Title: NKX3-1 (Homeobox protein Nkx-3.1), Homo sapiens

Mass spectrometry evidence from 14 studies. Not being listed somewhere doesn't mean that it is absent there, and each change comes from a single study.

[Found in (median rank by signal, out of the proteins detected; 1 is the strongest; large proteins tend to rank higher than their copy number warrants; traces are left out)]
* VCaP cells: no. 2600 of 6300 (2 studies)
* LNCaP cells: no. 4300 of 8800 (1 study)
* prostate cancer cells: no. 5100 of 9600 (1 study)
* SK-N-BE(2) cells: no. 4700 of 7600 (1 study)
* T-ALL cells: no. 5000 of 7500 (1 study)

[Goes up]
* WEHI-092 (10 µM, 6 h) vs DMSO, in human DLD-1 colorectal cancer cells: 1.9× (n=5)
* WEHI-092 (6 h) vs DMSO, in human DLD-1 colorectal adenocarcinoma cells: 1.9× (n=5)
* elesclomol with CuCl2 vs vehicle (DMSO), in human HT-1080 fibrosarcoma cells: 1.3× (n=3)
* 8 uM Bortezomib (4 h) vs untreated, proliferative cells, in human IMR90 lung fibroblasts: 2.5× (n=4)
* 8 uM Bortezomib (4 h) vs untreated, senescent cells, in human IMR90 lung fibroblasts: quantified only in Senescent + Bortezomib (n=4)
* LNCaP prostate cancer cells vs benign RWPE-1 cells, both in MEM, in human LNCaP prostate cancer cells vs human RWPE-1 benign prostate epithelial cells: quantified only in LNCaP (n=3)
* 10 nM R1881 vs ethanol vehicle, in human LNCaP cells grown in charcoal-stripped serum medium: 1.5× (n=3)
* TGFb vs serum-free medium alone, in human LX2 hepatic stellate cells: 2.5× (n=3)
* 1 nM R1881 for 14 h vs DMSO, in human VCaP prostate cancer cells after 2 days in hormone-deprived medium: 1.9× (n=3)
* 1 nM R1881 for 28 h vs DMSO, in human VCaP prostate cancer cells after 2 days in hormone-deprived medium: 1.9× (n=3)

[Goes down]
* LPS (24 h) vs untreated, in differentiated polarized monolayers of human ARPE-19 cells: 1.6× (n=3)
* activation for 6 h vs unstimulated, in human Jurkat T cells: 2× (n=3)
* activation for 18 h vs unstimulated, in human Jurkat T cells: 2.1× (n=3)
* compound T (48 h) vs DMSO, in human LNCaP cells: 3.8× (n=3)
* A-83-01 vs no inhibitor, both with TGFb, in human LX2 hepatic stellate cells: 1.9× (n=3)

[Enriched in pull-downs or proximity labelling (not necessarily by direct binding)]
* SUMO2/3 pull-down vs IgG control pull-down, vehicle-treated, in RIME chromatin pull-downs from human VCaP cells: 12× (n=3)
* AR pull-down vs normal rabbit serum control pull-down, both with DHT for 2 h, in RIME chromatin pull-downs from human VCaP cells: quantified only in AR DMSO DHT (n=3)